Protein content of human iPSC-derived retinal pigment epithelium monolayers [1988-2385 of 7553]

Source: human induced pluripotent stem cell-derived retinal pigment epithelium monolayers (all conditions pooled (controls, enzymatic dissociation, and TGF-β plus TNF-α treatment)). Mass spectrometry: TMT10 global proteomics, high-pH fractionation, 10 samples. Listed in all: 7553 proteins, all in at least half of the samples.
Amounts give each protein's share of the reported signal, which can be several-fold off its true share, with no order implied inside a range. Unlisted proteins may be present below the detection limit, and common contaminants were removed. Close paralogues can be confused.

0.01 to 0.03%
ABHD14B; ABL2; ACBD3; ACBD5; ACSF2; ACTR10; ACYP1; ADAMTSL3; ADI1; ADPRS; ADSL; ADSS2; AFF4; ALDH16A1; ALDH18A1; ALYREF; ANKIB1; ANKMY2; ANP32E; APOL2; ARF4; ARF5; ARFGAP1; ARFIP1.
ARGLU1; ARIH1; ARL6IP5; ASRGL1; ATE1; ATL3; ATN1; ATP2B2; ATP5F1D; ATP5MG; B2M; BBX; BCL9L; BCR; BNIP2; BRD2; BRF1; C2CD5; CA5B; CAMK2G; CCDC22; CCDC93; CCN2; CD151.
CD276; CDH1; CDK13; CDK16; CDK5; CDKN1B; CHCHD6; CIC; CISD2; CLCN3; CLNS1A; CLPX; CLUH; CLYBL; CMTR1; CNBP; COA6; COG4; COLGALT1; COPS3; CORO2B; COX17; COX6B1; CPSF1.
CPSF2; CRABP2; CRISPLD1; CSK; CSNK2A1/CSNK2A3; CSNK2B; CSPG5; CSTF2T; CTSH; CYCS; DAZAP1; DCAF7; DCLK1; DCXR; DDX24; DDX51; DDX6; DHRS7B; DHX36; DIAPH1; DMXL2; DNAJA1; DNAJC11; DPYSL4.
DSG2; DVL3; DYNLL1; EBAG9; ECHDC1; ECI1; ECI2; EFL1; EGFR; EIF2B3; EIF2B5; EIF3M; EIF4E; EIF4H; ELP3; EMC1; EMSY; ENAH; ENPP4; EPM2AIP1; EPN1; ERMP1; EXOC8; FAF1.
FAM162A; FDX1; FECH; FIP1L1; FIS1; FSTL1; FXR2; GAK; GALK1; GALM; GALNT2; GAMT; GCA; GDAP1; GLYR1; GMFB; GOLGA2; GPD1L; GPSM1; GRAMD2B; GSTA2/GSTA1; GTF3C4; GTF3C5; GULP1.
GUSB; H2BC21/H2BC3/H2BC17/…; HDDC3; HECTD4; HMGB2; HNRNPH2; HOOK3; HSD17B14; ICAM1; IDI1; IFT27; ILKAP; INPP5K; INS/INS-IGF2; IRF2BP2; IRGQ; ISYNA1; ITGA7; ITIH5; ITPKB; JMJD1C; JPT2; JUND; KDM1A.
KIDINS220; LACTB2; LAMB2; LEMD2; LMAN2L; LOXL1; LRRC59; LYPLA2; LZIC; MAIP1; MAP2K4; MAP3K20; MAPRE3; MCCC2; MCM6; MED1; MET; METTL3; MFN2; MMS19; MRPS27; MTA2; MTSS2; MXRA7.
MYCBP2; NAA25; NAP1L1; NAT10; NCSTN; NDUFA4; NDUFAF2; NDUFC2/NDUFC2-KCTD14; NDUFS3; NDUFS6; NEK9; NELL2; NFIC; NFKB1; NFS1; NMT2; NOTCH2; NRBP2; NT5DC3; NUDT9; NUP160; NUP50; NUP54; NXF1.
NXN; ODR4; OGT; PACS2; PAF1; PAPSS1; PATL1; PCCA; PDGFRB; PDXDC1; PDXK; PEAK1; PEX14; PEX5; PFDN1; PFDN2; PHYHD1; PIK3C3; PIP4K2B; PKN1; PLIN4; PODXL; POGLUT2; POU2F1.
PPFIBP1; PPM1H; PPME1; PPP1R10; PPP1R21; PPP1R9A; PPP3CA; PRDM16; PREPL; PRKACA; PRPF31; PRPF4; PSMB2; PTGES2; PTTG1IP; PUDP; RAB10; RAB5B; RAB8A; RAD23A; RAE1; RAP1A; RBM6; RBM8A.
RHEB; RIC8A; RPA3; RPAP3; RPL14; RPL19; RPL21; RPL27A; RPL31; RPL32; RPL36A; RPL9; RPS10-NUDT3; SBDS; SBF1; SCAF8; SCCPDH; SCYL2; SEC14L2; SEC24B; SEC62; SEH1L; SEPTIN5; SERPINE3.
SHMT1; SIN3A; SIPA1L1; SKIC8; SLC12A4; SLC25A4; SLC2A13; SLC39A6; SMAD3; SMPD3; SNRPA1; SNRPG/SNRPGP15; SNX3; SNX30; SORT1; SOX10; SP3; SPR; SRPK2; SRPRB; STK3; STOML2; STRBP; STX12.
SUN2; SZRD1; TARDBP; TBC1D13; THNSL1; TIMM9; TIPRL; TJAP1; TMEM164; TMEM192; TMEM245; TMEM43; TMSB10; TNFAIP8; TPMT; TRAPPC8; TRIM36; TRIP10; TUBA4A; TUBB2A; TUBB8; TUBGCP2; TXLNG; TXNDC17.
TXNL1; UAP1L1; UBA3; UBE2I; UBE2L3/UBE2L5; UBE4A; UBQLN1; UBXN1; UBXN4; UBXN7; UCHL3; UNC45A; UQCRFS1/UQCRFS1P1; USP48; USP8; VPS13A; VPS18; VPS26B; VPS33B; WASHC5; WBP11; WBP2; WDR81; WDR91.
WFS1; WIPI2; XPO5; YBX3; YTHDF2; ZC3H11A; ZC3HAV1; ZFYVE19; ZMYM4; ZNF512; ZNF609; ZNF638; ZNF768; ZW10.

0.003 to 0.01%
AGPAT3; ARF6; ATP5ME; BCAS2; CD99L2; CDK12; CLN5; DDB2; EDC3; FAM91A1; FMNL2; GALNS; GCSH; GYG1; HMGA1; MMP14; PMVK; POP1; PRKCB; RBBP4; SEC24A; SF3A2; TBC1D5.
TMED7.